== LMAN1 Uncharacterized protein in Gallus gallus ==

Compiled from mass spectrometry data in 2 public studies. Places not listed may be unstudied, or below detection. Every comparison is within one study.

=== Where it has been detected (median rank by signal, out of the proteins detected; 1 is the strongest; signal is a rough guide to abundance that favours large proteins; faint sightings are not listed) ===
liver; no. 210 of 1200 (1 study)
DT40 cells; no. 630 of 6100 (1 study)
skeletal muscle; no. 490 of 1000 (1 study)